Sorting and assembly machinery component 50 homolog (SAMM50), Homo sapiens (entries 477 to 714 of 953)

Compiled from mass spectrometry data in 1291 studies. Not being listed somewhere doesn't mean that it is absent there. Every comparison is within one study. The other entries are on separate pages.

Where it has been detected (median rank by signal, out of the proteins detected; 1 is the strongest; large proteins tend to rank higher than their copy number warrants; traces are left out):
- monocyte-derived macrophages: rank 1500 of 5000 (8 studies, middle half 1300 to 1600)
- Panc-1 cells: rank 1700 of 6200 (6 studies, 520 to 4000)
- intermediate monocytes: rank 1400 of 4100 (1 study)
- MDA-MB-435 cells: rank 960 of 2000 (1 study)
- A549-ACE2 cells (Homo sapiens with Severe acute respiratory syndrome coronavirus 2): rank 1600 of 5700 (3 studies, 1500 to 1700)
- KBM-7 cells: rank 1900 of 7500 (1 study)
- vertebra: rank 1600 of 5700 (1 study)
- low-grade serous ovarian cancer cells: rank 1200 of 3400 (1 study)
- U251 cells: rank 1600 of 5400 (3 studies, 1200 to 1700)
- RPE1 cells: rank 1500 of 5100 (2 studies, 1500 to 1600)
- keratinocytes: rank 1400 of 4100 (6 studies, 640 to 1900)
- Ishikawa cells: rank 1600 of 5400 (2 studies, 1300 to 1800)
- LNCaP-abl cells: rank 940 of 1900 (1 study)
- 143B cells: rank 1500 of 4500 (1 study)
- cancer-associated fibroblasts: rank 1800 of 6700 (2 studies, 1100 to 2400)
- NCI-H2030 cells: rank 1600 of 5600 (2 studies, 1300 to 2000)
- double-positive cells: rank 1600 of 5800 (1 study)
- A549 cells (Homo sapiens with Severe acute respiratory syndrome coronavirus 2): rank 1400 of 4100 (4 studies, 1100 to 1600)
- SW1990 cells: rank 1800 of 7000 (1 study)
- A-498 cells: rank 1600 of 5300 (2 studies, 1400 to 1800)
- RKO cells: rank 1700 of 5900 (7 studies, 910 to 2600)
- placenta barrier model: rank 1800 of 7000 (1 study)
- OE33 cells: rank 1500 of 4600 (2 studies, 1400 to 1600)
- high-grade glioma: rank 1500 of 4600 (1 study)
- mesenchymal stem cells: rank 1600 of 5100 (4 studies, 830 to 4000)
- dermal fibroblasts: rank 1600 of 5300 (10 studies, middle half 1400 to 1800)
- Tig120 fibroblasts: rank 1300 of 3500 (1 study)
- lung tumor: rank 1500 of 4700 (5 studies, 1100 to 1800)
- NCI-H1568 cells: rank 1900 of 7200 (1 study)
- honeycomb cyst airway: rank 1300 of 3500 (1 study)
- HPAF-II cells: rank 1200 of 2700 (3 studies, 1100 to 1500)
- HPB-ALL cells: rank 1300 of 3200 (1 study)
- SeAx cells: rank 1300 of 3500 (1 study)
- ileum: rank 1300 of 3500 (1 study)
- THP-1 macrophages: rank 1600 of 4800 (8 studies, middle half 1300 to 1700)
- colon: rank 1500 of 4300 (8 studies, middle half 1100 to 1800)
- SK-MEL-147 cells: rank 2000 of 8000 (1 study)
- MUTZ-3 cells: rank 1400 of 4200 (1 study)
- CCRF-CEM cells: rank 1400 of 3600 (1 study)
- ovarian clear cell carcinoma cells: rank 1800 of 6100 (1 study)
- LOUCY cells: rank 1400 of 3600 (1 study)
- UM-UC-3 cells: rank 1400 of 4100 (2 studies, 1000 to 1900)
- A549-ACE2 cells (Homo sapiens with Severe acute respiratory syndrome-related coronavirus): rank 1700 of 5700 (1 study)
- Caco-2 cells: rank 1500 of 4500 (5 studies, 940 to 1800)
- SUP-T1 cells: rank 1200 of 2700 (2 studies, 1100 to 1300)
- MRC-5 cells: rank 1600 of 4700 (2 studies, 1500 to 1600)
- H4 cells: rank 1600 of 5100 (1 study)
- 451Lu cells: rank 1400 of 4000 (1 study)
- dermis: rank 1100 of 2500 (2 studies, 1100 to 1200)
- LX-2 cells: rank 1900 of 7300 (2 studies, 1900 to 2000)
- MDA-MB-231 cells: rank 1600 of 4700 (32 studies, middle half 1100 to 1700)
- skin fibroblasts: rank 1500 of 4300 (8 studies, middle half 1200 to 1800)
- colon cancer cells: rank 1800 of 6100 (1 study)
- AC16 cells (Homo sapiens with Severe acute respiratory syndrome coronavirus 2): rank 1500 of 4400 (1 study)
- T-ALL cells: rank 2000 of 7500 (1 study)
- UMRC-2 cells: rank 1100 of 2400 (1 study)
- SET-2 cells: rank 1800 of 5900 (1 study)
- endothelial cells: rank 1500 of 4300 (1 study)
- KARPAS-45 cells: rank 1400 of 3400 (1 study)
- bone marrow reticulocytes: rank 970 of 1700 (1 study)
- THP-1 cells (Homo sapiens with Mycobacterium marinum): rank 1300 of 3100 (1 study)
- U937 cells: rank 1700 of 5400 (6 studies, 1000 to 2400)
- 92-1 cells: rank 1300 of 2900 (1 study)
- cardiac fibroblasts: rank 1300 of 3200 (2 studies, 1300 to 1400)
- HBEC3-KT cells: rank 1600 of 4600 (1 study)
- MOLT-16 cells: rank 1400 of 3400 (1 study)
- kidney tubules: rank 1700 of 5000 (1 study)
- HFFF2 cells: rank 1900 of 6700 (1 study)
- articular chondrocytes: rank 2000 of 7200 (1 study)
- A549 cells (Homo sapiens with Influenza B virus): rank 1700 of 5300 (1 study)
- neuroepithelial stem cells: rank 1300 of 3200 (1 study)
- lung: rank 1600 of 4600 (6 studies, 1200 to 2300)
- AGS cells: rank 1700 of 5300 (3 studies, 900 to 1700)
- bronchoalveolar lavage fluid: rank 1600 of 4600 (1 study)
- umbilical vein endothelial cells: rank 1800 of 5900 (3 studies, 1100 to 4500)
- bone marrow plasma cells: rank 1700 of 4900 (2 studies, 1300 to 2000)
- HK-2 cells: rank 1600 of 4600 (2 studies, 1000 to 2200)
- OECM-1 cells: rank 1900 of 6700 (1 study)
- HSB-2 cells: rank 1400 of 3300 (1 study)
- fibroblasts (Homo sapiens with Murine respirovirus): rank 2000 of 7300 (1 study)
- U1 cells (Homo sapiens with Human immunodeficiency virus 1): rank 1900 of 6400 (1 study)
- brainstem organoids: rank 1300 of 3000 (1 study)
- visceral adipose tissue: rank 1200 of 2400 (2 studies, 1100 to 1200)
- LM3 cells: rank 1700 of 5300 (1 study)
- SK-BR-3 cells: rank 1800 of 5600 (3 studies, 660 to 2900)
- white matter: rank 1400 of 3600 (3 studies, 640 to 1900)
- epidermal keratinocytes: rank 1400 of 3400 (2 studies, 980 to 1800)
- naive T cells: rank 1800 of 5400 (1 study)
- KG-1a cells: rank 1900 of 6000 (1 study)
- lymphoblastoid cells: rank 1500 of 3600 (2 studies, 900 to 2000)
- podocytes: rank 1300 of 2900 (1 study)
- Expi293F cells: rank 1400 of 3400 (1 study)
- ReN-derived astrocytes: rank 1200 of 2300 (1 study)
- cortical neurons: rank 1100 of 2200 (1 study)
- P12-ICHIKAWA cells: rank 1400 of 3300 (1 study)
- blood neutrophils: rank 1600 of 4000 (6 studies, 1100 to 2500)
- C1R cells: rank 1200 of 2200 (1 study)
- meninges: rank 1300 of 2800 (2 studies, 970 to 1600)
- T cells: rank 1500 of 3900 (6 studies, 1300 to 1900)
- SK-N-SH cells (Homo sapiens with Japanese encephalitis virus): rank 1400 of 3200 (1 study)
- coronary artery endothelial cells: rank 1700 of 4700 (3 studies, 1700 to 3100)
- head and neck squamous cell carcinoma tumor: rank 2400 of 9200 (1 study)
- trophoblast stem cells: rank 1800 of 5200 (2 studies, 1600 to 2000)
- hCMEC/D3 cells: rank 1900 of 5500 (2 studies, 1700 to 2000)
- EBC-1 cells: rank 2100 of 7100 (1 study)
- SK-N-SH cells: rank 1400 of 3300 (1 study)
- NCI-H1650 cells: rank 1500 of 3300 (1 study)
- CHLA-266 cells: rank 1300 of 2700 (1 study)
- A1847 cells: rank 1700 of 4400 (1 study)
- fibroblasts (Homo sapiens with human cytomegalovirus): rank 2000 of 6600 (1 study)
- MCF7 and T47D cells: rank 2200 of 7400 (1 study)
- adipose tissue mast cells: rank 1400 of 3000 (1 study)
- iPSC-derived dopaminergic neurons: rank 2400 of 8800 (1 study)
- RCC4 cells: rank 2000 of 6300 (1 study)
- mesangial cells: rank 2100 of 6800 (1 study)
- HFF-1 cells: rank 1700 of 4700 (4 studies, 1500 to 2300)
- HFFF-TERT fibroblasts (Homo sapiens with Human betaherpesvirus 5): rank 2100 of 7000 (2 studies, 1900 to 2400)
- olfactory neuroepithelial cells: rank 1400 of 2900 (1 study)
- SK-HEP-1 cells: rank 1500 of 3600 (1 study)
- H1975 cells: rank 1400 of 3000 (1 study)
- SCC13 cells: rank 1700 of 4400 (1 study)
- U2OS cells: rank 1900 of 5400 (17 studies, middle half 1300 to 2100)
- LPS141 cells: rank 2100 of 6600 (1 study)
- 2102Ep cells: rank 1500 of 3200 (1 study)
- induced regulatory T cells: rank 1500 of 3500 (1 study)
- femoral artery: rank 1600 of 3600 (1 study)
- luminal progenitor cells: rank 2000 of 5800 (1 study)
- umbilical cord blood: rank 1200 of 2200 (1 study)
- stem cell-derived islets: rank 1800 of 4700 (1 study)
- trigeminal ganglion: rank 1200 of 2300 (1 study)
- SK-N-SH cells (Homo sapiens with West Nile virus): rank 1500 of 3200 (1 study)
- bronchial epithelial cells (Homo sapiens with Severe acute respiratory syndrome-related coronavirus): rank 1900 of 5400 (1 study)
- pancreatic duct-like organoids: rank 1900 of 5200 (2 studies, 670 to 3100)
- Huh1 cells: rank 2000 of 5900 (2 studies, 1700 to 2300)
- LS174T cells: rank 1800 of 4700 (2 studies, 1400 to 2200)
- tumor-associated macrophages: rank 1800 of 4700 (2 studies, 940 to 2600)
- medulla oblongata: rank 1400 of 2900 (1 study)
- PC-3 and PC-3M cells: rank 1300 of 2600 (1 study)
- trophectoderm stem cells: rank 1500 of 3000 (1 study)
- pancreatic neuroendocrine neoplasm: rank 2200 of 7000 (1 study)
- bronchial epithelial cells (Homo sapiens with Severe acute respiratory syndrome coronavirus 2): rank 2000 of 5400 (1 study)
- SEM cells: rank 2400 of 8100 (1 study)
- QBI-293 cells: rank 2200 of 7000 (1 study)
- brain organoids (Homo sapiens with Oropouche virus): rank 2000 of 5200 (1 study)
- ALL-SIL cells: rank 1600 of 3300 (1 study)
- urinary bladder: rank 1800 of 4600 (1 study)
- KGN cells: rank 1800 of 4100 (3 studies, 1300 to 1800)
- SW48 cells: rank 1600 of 3400 (1 study)
- sonicate fluid: rank 1400 of 2700 (1 study)
- colorectal tumor: rank 1800 of 4000 (5 studies, 1300 to 2300)
- OPM-2 cells: rank 2500 of 8100 (1 study)
- CD8+ T cells: rank 1500 of 2800 (2 studies, 1400 to 1600)
- C3A cells: rank 1600 of 3400 (1 study)
- exocrine pancreas parenchyma: rank 1400 of 2500 (1 study)
- tonsil: rank 1700 of 3600 (2 studies, 1200 to 2200)
- HBLAK cells: rank 1400 of 2400 (1 study)
- internal thoracic artery endothelial cells: rank 1500 of 3000 (1 study)
- C-28/I2 cells: rank 1700 of 3800 (1 study)
- HK-2 cells (Homo sapiens with Severe acute respiratory syndrome coronavirus 2): rank 1900 of 4300 (1 study)
- blood: rank 1600 of 3400 (1 study)
- PL45 cells: rank 1400 of 2500 (1 study)
- hippocampal graft (Homo sapiens with Mus musculus): rank 2500 of 7600 (1 study)
- cancer cell lines: rank 2400 of 6900 (2 studies, 2000 to 2800)
- VM-Cub-1 cells: rank 1400 of 2400 (1 study)
- SUIT-2.028 cells: rank 1200 of 1700 (1 study)
- urine: rank 1400 of 2300 (3 studies, 820 to 1400)
- Hs 766T cells: rank 1500 of 2700 (1 study)
- hTERT-BJ-5ta fibroblasts: rank 1400 of 2300 (1 study)
- bone marrow mesenchymal progenitor cells: rank 1700 of 3500 (1 study)
- HFF cells infected with parasites (Toxoplasma gondii with Homo sapiens): rank 1800 of 4000 (1 study)
- SW1710 cells: rank 1500 of 2500 (1 study)
- BT-549 cells: rank 2500 of 7200 (2 studies, 2400 to 2500)
- B-ALL cells: rank 1200 of 1800 (1 study)
- HEL cells: rank 2200 of 5500 (1 study)
- activated CD4+ T cells: rank 1700 of 3400 (1 study)
- alveolar type 2 epithelial cells: rank 1500 of 2600 (1 study)
- HCC1937 cells: rank 1900 of 4100 (1 study)
- Huh7 xenograft tumor (Homo sapiens with Mus musculus): rank 1900 of 4400 (1 study)
- thymus: rank 1600 of 3100 (1 study)
- pancreatic stroma: rank 1300 of 2000 (1 study)
- gingival fibroblasts (Homo sapiens with Human alphaherpesvirus 1): rank 2100 of 5200 (1 study)
- H1944 cells: rank 1500 of 2700 (1 study)
- iPSC-derived midbrain progenitor cells: rank 2400 of 6700 (1 study)
- SiHa cells (Homo sapiens with Human papillomavirus type 16): rank 1900 of 3900 (1 study)
- CD3+ T cells: rank 1700 of 3100 (1 study)
- oral squamous cell carcinoma: rank 2000 of 4600 (1 study)
- NCI-H292 cells: rank 2300 of 6000 (1 study)
- amnion: rank 1400 of 2100 (1 study)
- LP-1 cells: rank 2700 of 8100 (1 study)
- skin: rank 1800 of 3600 (8 studies, middle half 1600 to 2000)
- RPTEC/TERT1 cells: rank 1900 of 4000 (1 study)
- teratoma: rank 1800 of 3400 (1 study)
- intracellular in epithelial cells (Pseudomonas aeruginosa with Homo sapiens): rank 2000 of 4200 (1 study)
- sputum: rank 1600 of 2600 (1 study)
- MDA-MB-415 cells: rank 2000 of 4000 (1 study)
- colon submucosa/wall: rank 1700 of 3000 (1 study)
- ACHN cells: rank 1800 of 3400 (1 study)
- dermal lymphatic endothelial cells: rank 2100 of 4600 (1 study)
- DLD-1 cells: rank 1900 of 3800 (9 studies, middle half 1700 to 2200)
- endometrium: rank 2000 of 4000 (1 study)
- foreskin fibroblasts: rank 2200 of 5100 (2 studies, 1100 to 3400)
- CFPAC-1 cells: rank 1500 of 2300 (1 study)
- HFFF-TERT fibroblasts (Homo sapiens with Vaccinia virus): rank 2600 of 6900 (2 studies, 2500 to 2700)
- Huh-7 Lunet cells: rank 1600 of 2700 (1 study)
- THP-1 macrophages (Homo sapiens with Vaccinia virus): rank 2700 of 7200 (1 study)
- metastatic tumor: rank 1400 of 2100 (1 study)
- hematopoietic stem cells: rank 1900 of 3500 (1 study)
- neural stem cell spheroids: rank 1600 of 2600 (1 study)
- HEK293A cells: rank 2100 of 4400 (1 study)
- aortic valve: rank 2000 of 3800 (1 study)
- SUIT-2 cells: rank 1600 of 2500 (1 study)
- SU-DIPGXIII cells: rank 1600 of 2600 (1 study)
- H1688 cells: rank 1500 of 2200 (1 study)
- Caki-2 cells: rank 1800 of 3300 (1 study)
- myoblasts (Homo sapiens with Zika virus): rank 1800 of 3300 (1 study)
- HLE-B3 cells: rank 2200 of 4600 (1 study)
- low-grade serous ovarian carcinoma cell lines: rank 2400 of 5500 (1 study)
- HFFF-TERT fibroblasts: rank 2700 of 6900 (2 studies)
- ascending colon: rank 1500 of 2300 (1 study)
- VL-17A cells: rank 2500 of 6100 (1 study)
- triple-negative breast cancer cells: rank 1600 of 2300 (1 study)
- regulatory T cells: rank 1800 of 3100 (1 study)
- WPMY-1 cells: rank 1800 of 3100 (1 study)
- Caki-1 cells: rank 1900 of 3400 (1 study)
- coronary artery smooth muscle cells: rank 2000 of 3600 (2 studies, 1900 to 2000)
- small airway: rank 1700 of 2600 (1 study)
- HCT-15 cells: rank 2500 of 5900 (2 studies, 2000 to 3100)
- HSC-6 cells: rank 1900 of 3200 (1 study)
- SCC-25 cells: rank 1900 of 3300 (1 study)
- low-density neutrophils: rank 1900 of 3200 (1 study)
- CD34+ hematopoietic stem/progenitor cells: rank 2800 of 7000 (1 study)
- KCNR cells: rank 3100 of 8700 (1 study)
- conventional CD4+ T cells: rank 1800 of 3000 (1 study)
- anus: rank 1700 of 2600 (1 study)
- aortic smooth muscle cells: rank 2500 of 5300 (1 study)
- adipose-derived stem cells: rank 1900 of 3100 (1 study)
- RERF-LC-KJ cells: rank 2000 of 3300 (1 study)
- SK-MEL-239 cells: rank 2400 of 4700 (1 study)